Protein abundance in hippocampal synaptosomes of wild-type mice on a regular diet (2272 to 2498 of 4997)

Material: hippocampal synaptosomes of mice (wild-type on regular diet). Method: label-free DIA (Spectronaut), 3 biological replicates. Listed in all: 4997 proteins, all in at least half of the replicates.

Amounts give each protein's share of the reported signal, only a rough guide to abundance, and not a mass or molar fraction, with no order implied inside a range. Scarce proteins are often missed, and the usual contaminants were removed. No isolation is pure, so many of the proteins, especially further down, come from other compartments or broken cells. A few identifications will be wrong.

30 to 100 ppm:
Abcb7 (Iron-sulfur clusters transporter ABCB7, mitochondrial) [Q61102]: usual location: mitochondrion; Abcd3 (ATP-binding cassette sub-family D member 3) [P55096]: usual location: peroxisome; Adsl (Adenylosuccinate lyase) [P54822]; Aldh3a2 (Aldehyde dehydrogenase family 3 member A2) [P47740]: usual location: membrane and microsome membrane; Arfrp1 (ADP-ribosylation factor-related protein 1) [Q8BXL7]: usual location: Golgi; Arhgap23 (Rho GTPase-activating protein 23) [Q69ZH9]; Arhgef12 (Rho guanine nucleotide exchange factor 12) [Q8R4H2]: usual location: cytoplasm and membrane; Armc6 (Armadillo repeat-containing protein 6) [Q8BNU0]; Arpc1b (Actin-related protein 2/3 complex subunit 1B) [Q9WV32]: usual location: cytoplasm and cytoskeleton; Asah1 (Acid ceramidase) [Q9WV54]: usual location: lysosome and secreted; Aspa (Aspartoacylase) [Q8R3P0]: usual location: cytoplasm and nucleus; Atg12 (Ubiquitin-like protein ATG12) [Q9CQY1]: usual location: cytoplasm and preautophagosomal structure membrane; Atg3 (Ubiquitin-like-conjugating enzyme ATG3) [Q9CPX6]: usual location: cytoplasm; Babam2 (BRISC and BRCA1-A complex member 2) [Q8K3W0]: usual location: cytoplasm and nucleus; Bad (Bcl2-associated agonist of cell death) [Q61337]: usual location: mitochondrion and cytoplasm; Bax (Apoptosis regulator BAX) [Q07813]: usual location: mitochondrion and cytoplasm; Calcoco1 (Calcium-binding and coiled-coil domain-containing protein 1) [Q8CGU1]: usual location: cytoplasm and nucleus; Cc2d1a (Coiled-coil and C2 domain-containing protein 1A) [Q8K1A6]: usual location: cytoplasm and nucleus.
Cdk17 (Cyclin-dependent kinase 17) [Q8K0D0]; Chmp1a (Charged multivesicular body protein 1a) [Q921W0]: usual location: cytoplasm and endosome membrane; Clip3 (CAP-Gly domain-containing linker protein 3) [B9EHT4]: usual location: cell membrane and cytoplasm; Ctps2 (CTP synthase 2) [P70303]; Dcaf7 (DDB1- and CUL4-associated factor 7) [P61963]: usual location: cytoplasm and nucleus; Ddi2 (Protein DDI1 homolog 2) [A2ADY9]: usual location: cytoplasm and cytosol; Dgkz (Diacylglycerol kinase zeta) [Q80UP3]: usual location: nucleus and cytoplasm; Dhodh (Dihydroorotate dehydrogenase (quinone), mitochondrial) [O35435]: usual location: mitochondrion; Dis3l2 (DIS3-like exonuclease 2) [Q8CI75]: usual location: cytoplasm and p-body; Dpp3 (Dipeptidyl peptidase 3) [Q99KK7]: usual location: cytoplasm and cytosol; Dtx3 (Probable E3 ubiquitin-protein ligase DTX3) [Q80V91]: usual location: cytoplasm; Ecsit (Evolutionarily conserved signaling intermediate in Toll pathway, mitochondrial) [Q9QZH6]: usual location: cytoplasm and nucleus; Efnb3 (Ephrin-B3) [O35393]: usual location: membrane; Eif4e (Eukaryotic translation initiation factor 4E) [P63073]: usual location: cytoplasm and p-body; Emc8 (ER membrane protein complex subunit 8) [O70378]: usual location: endoplasmic reticulum; Emd (Emerin) [O08579]: usual location: nucleus; Ergic1 (Endoplasmic reticulum-Golgi intermediate compartment protein 1) [Q9DC16]: usual location: endoplasmic reticulum and Golgi; Etf1 (Eukaryotic peptide chain release factor subunit 1) [Q8BWY3]: usual location: cytoplasm.
Exoc5 (Exocyst complex component 5) [Q3TPX4]: usual location: cytoplasm and midbody; F3 (Tissue factor) [P20352]: usual location: membrane; Fdps (Farnesyl pyrophosphate synthase) [Q920E5]: usual location: cytoplasm; Fn3krp (Ketosamine-3-kinase) [Q8K274]; Gabarapl1 (Gamma-aminobutyric acid receptor-associated protein-like 1) [Q8R3R8]: usual location: cytoplasmic vesicle and autophagosome; Gabra2 (Gamma-aminobutyric acid receptor subunit alpha-2) [P26048]: usual location: postsynaptic cell membrane and cell membrane; Gbe1 (1,4-alpha-glucan-branching enzyme) [Q9D6Y9]; Gclc (Glutamate--cysteine ligase catalytic subunit) [P97494]; Ghitm (Growth hormone-inducible transmembrane protein) [Q91VC9]: usual location: mitochondrion; Gpsm1 (G-protein-signaling modulator 1) [Q6IR34]: usual location: cytoplasm and cytosol; Grn (Progranulin) [P28798]: usual location: secreted and lysosome; Gsdme (Gasdermin-E) [Q9Z2D3]: usual location: cell membrane and cytoplasm; Hip1 (Huntingtin-interacting protein 1) [Q8VD75]: usual location: cytoplasm and nucleus; Ica1l (Islet cell autoantigen 1-like protein) [Q3TY65]; Idi1 (Isopentenyl-diphosphate Delta-isomerase 1) [P58044]: usual location: peroxisome; Igsf9b (Protein turtle homolog B) [E9PZ19]: usual location: cell membrane and postsynaptic cell membrane; Ipo9 (Importin-9) [Q91YE6]: usual location: cytoplasm and nucleus; Itm2b (Integral membrane protein 2B) [O89051]: usual location: Golgi and cell membrane.
Katnb1 (Katanin p80 WD40 repeat-containing subunit B1) [Q8BG40]: usual location: cytoplasm and cytoskeleton; Kcna2 (Potassium voltage-gated channel subfamily A member 2) [P63141]: usual location: cell membrane and membrane; Lars2 (Probable leucine--tRNA ligase, mitochondrial) [Q8VDC0]: usual location: mitochondrion; Limch1 (LIM and calponin homology domains-containing protein 1) [Q3UH68]: usual location: cytoplasm and cytoskeleton; Lpcat4 (Lysophospholipid acyltransferase LPCAT4) [Q6NVG1]: usual location: endoplasmic reticulum; Lrrc8a (Volume-regulated anion channel subunit LRRC8A) [Q80WG5]: usual location: cell membrane and lysosome; Matk (Megakaryocyte-associated tyrosine-protein kinase) [P41242]: usual location: cytoplasm and membrane; Mcat (Malonyl-CoA-acyl carrier protein transacylase, mitochondrial) [Q8R3F5]: usual location: mitochondrion; Mix23 (Protein MIX23) [Q8R3Q6]; Mrps18a (Large ribosomal subunit protein mL66) [Q99N85]: usual location: mitochondrion; Mrps30 (Large ribosomal subunit protein mL65) [Q9D0G0]: usual location: mitochondrion; Mtmr1 (Phosphatidylinositol-3-phosphate phosphatase MTMR1) [Q9Z2C4]: usual location: cell membrane and cytoplasm; Neo1 (Neogenin) [P97798]: usual location: cell membrane; Neto1 (Neuropilin and tolloid-like protein 1) [Q8R4I7]: usual location: membrane and postsynaptic density membrane; Nipal3 (NIPA-like protein 3) [Q8BGN5]: usual location: membrane; Nlgn1 (Neuroligin-1) [Q99K10]: usual location: cell membrane and postsynaptic density; Pcbd2 (Pterin-4-alpha-carbinolamine dehydratase 2) [Q9CZL5]; Pdp1 ([Pyruvate dehydrogenase [acetyl-transferring]]-phosphatase 1, mitochondrial) [Q3UV70]: usual location: mitochondrion.
Pkia (cAMP-dependent protein kinase inhibitor alpha) [P63248]; Plppr2 (Phospholipid phosphatase-related protein type 2) [Q8VCY8]: usual location: membrane; Ppp6r2 (Serine/threonine-protein phosphatase 6 regulatory subunit 2) [Q8R3Q2]: usual location: cytoplasm; Prkaa1 (5'-AMP-activated protein kinase catalytic subunit alpha-1) [Q5EG47]: usual location: cytoplasm and nucleus; Prmt1 (Protein arginine N-methyltransferase 1) [Q9JIF0]: usual location: nucleus and nucleoplasm; Prune1 (Exopolyphosphatase PRUNE1) [Q8BIW1]: usual location: cytoplasm and nucleus; Psmb3 (Proteasome subunit beta type-3) [Q9R1P1]: usual location: cytoplasm and nucleus; Psmb7 (Proteasome subunit beta type-7) [P70195]: usual location: cytoplasm and nucleus; Psmd3 (26S proteasome non-ATPase regulatory subunit 3) [P14685]; Psmf1 (Proteasome inhibitor PI31 subunit) [Q8BHL8]: usual location: cytoplasm and endoplasmic reticulum; Ptpru (Receptor-type tyrosine-protein phosphatase U) [B1AUH1]: usual location: cell junction and cell membrane; Ptrh2 (Peptidyl-tRNA hydrolase 2, mitochondrial) [Q8R2Y8]: usual location: mitochondrion; Rab27a (Ras-related protein Rab-27A) [Q9ERI2]: usual location: membrane and melanosome; Rab9b (Ras-related protein Rab-9B) [Q8BHH2]: usual location: cell membrane and cytoplasmic vesicle; Rars2 (Probable arginine--tRNA ligase, mitochondrial) [Q3U186]: usual location: mitochondrion; Rcn2 (Reticulocalbin-2) [Q8BP92]: usual location: endoplasmic reticulum; Reep1 (Receptor expression-enhancing protein 1) [Q8BGH4]: usual location: membrane and mitochondrion; Reep2 (Receptor expression-enhancing protein 2) [Q8VCD6]: usual location: membrane.
Rpl29 (Large ribosomal subunit protein eL29) [P47915]: usual location: cytoplasm; Rps15a (Small ribosomal subunit protein uS8) [P62245]: usual location: cytoplasm and nucleus; Sco1 (Protein SCO1 homolog, mitochondrial) [Q5SUC9]: usual location: mitochondrion; Sec31a (Protein transport protein Sec31A) [Q3UPL0]: usual location: cytoplasm and cytoplasmic vesicle; Sgpp1 (Sphingosine-1-phosphate phosphatase 1) [Q9JI99]: usual location: endoplasmic reticulum and cell membrane; Sh2d5 (SH2 domain-containing protein 5) [Q8JZW5]: usual location: postsynaptic density; Slc20a2 (Sodium-dependent phosphate transporter 2) [Q80UP8]: usual location: cell membrane and apical cell membrane; Slc7a14 (Solute carrier family 7 member 14) [Q8BXR1]: usual location: lysosome; Sparcl1 (SPARC-like protein 1) [P70663]: usual location: secreted and extracellular space; Tbca (Tubulin-specific chaperone A) [P48428]: usual location: cytoplasm and cytoskeleton; Them6 (Protein THEM6) [Q80ZW2]: usual location: secreted; Timm44 (Mitochondrial import inner membrane translocase subunit TIM44) [O35857]: usual location: mitochondrion; Tmx3 (Protein disulfide-isomerase TMX3) [Q8BXZ1]: usual location: endoplasmic reticulum; Tspan2 (Tetraspanin-2) [Q922J6]: usual location: membrane; Txnrd1 (Thioredoxin reductase 1, cytoplasmic) [Q9JMH6]: usual location: cytoplasm; Unc5a (Netrin receptor UNC5A) [Q8K1S4]: usual location: cell membrane and membrane raft; Usp9x (Ubiquitin carboxyl-terminal hydrolase 9X) [P70398]: usual location: cytoplasm and cytosol; Vti1a (Vesicle transport through interaction with t-SNAREs homolog 1A) [O89116]: usual location: Golgi.
Wdfy3 (WD repeat and FYVE domain-containing protein 3) [Q6VNB8]: usual location: nucleus and cytoplasm; Xpo1 (Exportin-1) [Q6P5F9]: usual location: cytoplasm and nucleus; Xpo7 (Exportin-7) [Q9EPK7]: usual location: cytoplasm and nucleus; Zyx (Zyxin) [Q62523]: usual location: cytoplasm and cytoskeleton.

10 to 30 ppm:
Abhd14b (Putative protein-lysine deacylase ABHD14B) [Q8VCR7]: usual location: cytoplasm and nucleus; Abhd17b (Alpha/beta hydrolase domain-containing protein 17B) [Q7M759]: usual location: cell membrane and recycling endosome membrane; Acap2 (Arf-GAP with coiled-coil, ANK repeat and PH domain-containing protein 2) [Q6ZQK5]: usual location: endosome membrane and cell membrane; Ache (Acetylcholinesterase) [P21836]: usual location: synapse and secreted; Ap3s1 (AP-3 complex subunit sigma-1) [Q9DCR2]: usual location: Golgi and cytoplasmic vesicle membrane; Apbb1ip (Amyloid beta A4 precursor protein-binding family B member 1-interacting protein) [Q8R5A3]: usual location: cell membrane and cell projection; Arfgap2 (ADP-ribosylation factor GTPase-activating protein 2) [Q99K28]: usual location: cytoplasm and Golgi; Arsb (Arylsulfatase B) [P50429]: usual location: lysosome and cell surface; Asl (Argininosuccinate lyase) [Q91YI0]; Atp2c1 (Calcium-transporting ATPase type 2C member 1) [Q80XR2]: usual location: Golgi; Bckdha (2-oxoisovalerate dehydrogenase subunit alpha, mitochondrial) [P50136]: usual location: mitochondrion; Bnip1 (Vesicle transport protein SEC20) [Q6QD59]: usual location: endoplasmic reticulum and mitochondrion; C1qc (Complement C1q subcomponent subunit C) [Q02105]: usual location: secreted and cell surface; C1qtnf4 (Complement C1q tumor necrosis factor-related protein 4) [Q8R066]: usual location: secreted; Camkk1 (Calcium/calmodulin-dependent protein kinase kinase 1) [Q8VBY2]: usual location: cytoplasm and nucleus; Cars2 (Probable cysteine--tRNA ligase, mitochondrial) [Q8BYM8]: usual location: mitochondrion; Ckap4 (Cytoskeleton-associated protein 4) [Q8BMK4]: usual location: endoplasmic reticulum and cell membrane; Clcn6 (H(+)/Cl(-) exchange transporter 6) [O35454]: usual location: late endosome membrane; Clip1 (CAP-Gly domain-containing linker protein 1) [Q922J3]: usual location: cytoplasm and cytoskeleton; Cntn3 (Contactin-3) [Q07409]: usual location: cell membrane.
Coa6 (Cytochrome c oxidase assembly factor 6 homolog) [Q8BGD8]: usual location: mitochondrion; Csk (Tyrosine-protein kinase CSK) [P41241]: usual location: cytoplasm and cell membrane; Cxadr (Coxsackievirus and adenovirus receptor homolog) [P97792]: usual location: cell membrane and basolateral cell membrane; Dgkg (Diacylglycerol kinase gamma) [Q91WG7]: usual location: membrane and cytoplasm; Dnajb4 (DnaJ homolog subfamily B member 4) [Q9D832]: usual location: cytoplasm and cell membrane; Dnajc16 (DnaJ homolog subfamily C member 16) [Q80TN4]: usual location: endoplasmic reticulum; Drg2 (Developmentally-regulated GTP-binding protein 2) [Q9QXB9]: usual location: nucleus and cytoplasm; Efr3a (Protein EFR3 homolog A) [Q8BG67]: usual location: cell membrane and cytoplasm; Eloc (Elongin-C) [P83940]: usual location: nucleus; Emc7 (Endoplasmic reticulum membrane protein complex subunit 7) [Q9EP72]: usual location: endoplasmic reticulum; Ephb6 (Ephrin type-B receptor 6) [O08644]: usual location: cell membrane and secreted; Fads1 (Acyl-CoA (8-3)-desaturase) [Q920L1]: usual location: endoplasmic reticulum and mitochondrion; Gclm (Glutamate--cysteine ligase regulatory subunit) [O09172]; Gfod1 (Glucose-fructose oxidoreductase domain-containing protein 1) [Q3UHD2]: usual location: secreted; Gfus (GDP-L-fucose synthase) [P23591]; Gmpr (GMP reductase 1) [Q9DCZ1]; Gpr37 (Prosaposin receptor GPR37) [Q9QY42]: usual location: cell projection and dendrite; Gstt1 (Glutathione S-transferase theta-1) [Q64471]: usual location: cytoplasm and nucleus; Gucy1a1 (Guanylate cyclase soluble subunit alpha-1) [Q9ERL9]: usual location: cytoplasm; Hax1 (HCLS1-associated protein X-1) [O35387]: usual location: mitochondrion and endoplasmic reticulum.
Ide (Insulin-degrading enzyme) [Q9JHR7]: usual location: cytoplasm and cytosol; Ipcef1 (Interactor protein for cytohesin exchange factors 1) [Q5DU31]: usual location: cytoplasm and cell membrane; Islr2 (Immunoglobulin superfamily containing leucine-rich repeat protein 2) [Q5RKR3]: usual location: cell membrane; Kcna3 (Potassium voltage-gated channel subfamily A member 3) [P16390]: usual location: cell membrane; Kcnd2 (A-type voltage-gated potassium channel KCND2) [Q9Z0V2]: usual location: cell membrane and cell projection; Kcnip4 (Kv channel-interacting protein 4) [Q6PHZ8]: usual location: cell membrane and cytoplasm; Lclat1 (Lysocardiolipin acyltransferase 1) [Q3UN02]: usual location: endoplasmic reticulum; Lmtk3 (Serine/threonine-protein kinase LMTK3) [Q5XJV6]: usual location: membrane and cell projection; Lzic (Protein LZIC) [Q8K3C3]; Lzts1 (Leucine zipper putative tumor suppressor 1) [P60853]: usual location: cytoplasm and cell membrane; Lzts3 (Leucine zipper putative tumor suppressor 3) [A2AHG0]: usual location: synapse and postsynaptic density; Magi1 (Membrane-associated guanylate kinase, WW and PDZ domain-containing protein 1) [Q6RHR9]: usual location: cytoplasm and cell membrane; Maip1 (m-AAA protease-interacting protein 1, mitochondrial) [Q8BHE8]: usual location: mitochondrion; Map3k10 (Mitogen-activated protein kinase kinase kinase 10) [Q66L42]; Mapk8ip3 (C-Jun-amino-terminal kinase-interacting protein 3) [Q9ESN9]: usual location: cytoplasm and Golgi; Mark4 (MAP/microtubule affinity-regulating kinase 4) [Q8CIP4]: usual location: cytoplasm and cytoskeleton; Mars2 (Methionine--tRNA ligase, mitochondrial) [Q499X9]: usual location: mitochondrion; Mettl26 (Methyltransferase-like 26) [Q9DCS2]; Mfn1 (Mitofusin-1) [Q811U4]: usual location: mitochondrion; Mlf2 (Myeloid leukemia factor 2) [Q99KX1]: usual location: cytoplasm and nucleus.
Mpi (Mannose-6-phosphate isomerase) [Q924M7]: usual location: cytoplasm; Mrps27 (Small ribosomal subunit protein mS27) [Q8BK72]: usual location: cytoplasm and mitochondrion; Mtcl1 (Microtubule cross-linking factor 1) [Q3UHU5]: usual location: lateral cell membrane and apical cell membrane; Nae1 (NEDD8-activating enzyme E1 regulatory subunit) [Q8VBW6]: usual location: cell membrane; Naga (Alpha-N-acetylgalactosaminidase) [Q9QWR8]: usual location: lysosome; Necap2 (Adaptin ear-binding coat-associated protein 2) [Q9D1J1]: usual location: cytoplasmic vesicle and clathrin-coated vesicle membrane; Npc1 (NPC intracellular cholesterol transporter 1) [O35604]: usual location: late endosome membrane and lysosome; Nptx2 (Neuronal pentraxin-2) [O70340]: usual location: secreted; Nsmf (NMDA receptor synaptonuclear signaling and neuronal migration factor) [Q99NF2]: usual location: nucleus and cytoplasm; Oxsr1 (Serine/threonine-protein kinase OSR1) [Q6P9R2]: usual location: cytoplasm; Pick1 (PRKCA-binding protein) [Q62083]: usual location: cytoplasm and perinuclear region; Pigs (GPI-anchor transamidase component PIGS) [Q6PD26]: usual location: endoplasmic reticulum; Ppp2r5a (Serine/threonine-protein phosphatase 2A 56 kDa regulatory subunit alpha isoform) [Q6PD03]: usual location: cytoplasm and nucleus; Psmd12 (26S proteasome non-ATPase regulatory subunit 12) [Q9D8W5]; Psmd4 (26S proteasome non-ATPase regulatory subunit 4) [O35226]; Ptgr2 (Prostaglandin reductase 2) [Q8VDQ1]: usual location: cytoplasm; Rab8a (Ras-related protein Rab-8A) [P55258]: usual location: cell membrane and Golgi; Rabgap1 (Rab GTPase-activating protein 1) [A2AWA9]: usual location: cytoplasm and cytosol; Ralgapb (Ral GTPase-activating protein subunit beta) [Q8BQZ4]; Rbx1 (E3 ubiquitin-protein ligase RBX1) [P62878]: usual location: cytoplasm and nucleus.
Rdh11 (Retinol dehydrogenase 11) [Q9QYF1]: usual location: endoplasmic reticulum; Rer1 (Protein RER1) [Q9CQU3]: usual location: Golgi; Rhof (Rho-related GTP-binding protein RhoF) [Q8BYP3]: usual location: cell membrane and cytoplasm; Romo1 (Reactive oxygen species modulator 1) [P60603]: usual location: mitochondrion; Rpl35a (Large ribosomal subunit protein eL33) [O55142]: usual location: cytoplasm; Rps27l (Small ribosomal subunit protein eS27-like) [Q6ZWY3]; Rps28 (Small ribosomal subunit protein eS28) [P62858]: usual location: cytoplasm and cytosol; S1pr1 (Sphingosine 1-phosphate receptor 1) [O08530]: usual location: cell membrane and endosome; Sema4b (Semaphorin-4B) [Q62179]: usual location: membrane; Sirt3 (NAD-dependent protein deacetylase sirtuin-3) [Q8R104]: usual location: mitochondrion and cytoplasm; Slc23a2 (Solute carrier family 23 member 2) [Q9EPR4]: usual location: cell membrane; Slc25a32 (Solute carrier family 25 member 32) [Q8BMG8]: usual location: mitochondrion; Slc2a1 (Solute carrier family 2, facilitated glucose transporter member 1) [P17809]: usual location: cell membrane and photoreceptor inner segment; Slirp (SRA stem-loop-interacting RNA-binding protein, mitochondrial) [Q9D8T7]: usual location: mitochondrion and nucleus; Slitrk5 (SLIT and NTRK-like protein 5) [Q810B7]: usual location: membrane; Snapin (SNARE-associated protein Snapin) [Q9Z266]: usual location: membrane and cytoplasm; Stk24 (Serine/threonine-protein kinase 24) [Q99KH8]: usual location: cytoplasm and nucleus; Stt3a (Dolichyl-diphosphooligosaccharide--protein glycosyltransferase subunit STT3A) [P46978]: usual location: endoplasmic reticulum; Stxbp3 (Syntaxin-binding protein 3) [Q60770]: usual location: cytoplasm and cytosol; Taco1 (Translational activator of cytochrome c oxidase 1) [Q8K0Z7]: usual location: mitochondrion.
Tbc1d17 (TBC1 domain family member 17) [Q8BYH7]: usual location: cytoplasmic vesicle and autophagosome; Tenm1 (Teneurin-1) [Q9WTS4]: usual location: cell membrane and cytoplasm; Tenm2 (Teneurin-2) [Q9WTS5]: usual location: cell membrane and presynaptic cell membrane; Tm9sf4 (Transmembrane 9 superfamily member 4) [Q8BH24]: usual location: membrane and Golgi; Tmem245 (Transmembrane protein 245) [B1AZA5]: usual location: membrane; Tmem9b (Transmembrane protein 9B) [Q9JJR8]: usual location: lysosome and early endosome membrane; Tmsb10 (Thymosin beta-10) [Q6ZWY8]: usual location: cytoplasm and cytoskeleton; Tsc2 (Tuberin) [Q61037]: usual location: lysosome and cytoplasm; Tspan9 (Tetraspanin-9) [Q8BJU2]: usual location: membrane; Ubac2 (Ubiquitin-associated domain-containing protein 2) [Q8R1K1]: usual location: endoplasmic reticulum; Ubqln2 (Ubiquilin-2) [Q9QZM0]: usual location: cytoplasm and nucleus; Vamp7 (Vesicle-associated membrane protein 7) [P70280]: usual location: cytoplasmic vesicle and secretory vesicle membrane; Vkorc1l1 (Vitamin K epoxide reductase complex subunit 1-like protein 1) [Q6TEK5]: usual location: endoplasmic reticulum; Wdr44 (WD repeat-containing protein 44) [Q6NVE8]: usual location: cytoplasm and cytosol; Wnk1 (Serine/threonine-protein kinase WNK1) [P83741]: usual location: cytoplasm and nucleus.